== Polypeptide N-acetylgalactosaminyltransferase (GALNT1) in Gallus gallus ==

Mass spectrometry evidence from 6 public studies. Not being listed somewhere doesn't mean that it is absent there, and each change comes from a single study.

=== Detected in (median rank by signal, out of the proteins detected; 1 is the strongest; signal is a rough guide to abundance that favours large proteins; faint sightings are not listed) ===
- midbrain | #1700 of 5800 (1 study)
- bursa of Fabricius (Gallus gallus with Reticuloendotheliosis virus) | #1800 of 5600 (1 study)
- chondrogenic micromass culture | #2600 of 5900 (1 study)
- DT40 cells | #2800 of 6100 (1 study)
- brain | #3800 of 6300 (1 study)

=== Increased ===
- chondrogenic micromass cultures from chicken embryonic limb bud chondroprogenitor cells | day 6 vs day 1 of chondrogenic culture | 1.7× (n=3)

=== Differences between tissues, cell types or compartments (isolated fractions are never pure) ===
- Gallus gallus embryo cells | migrasomes (collagen) vs cell body | 3.6× higher (n=3)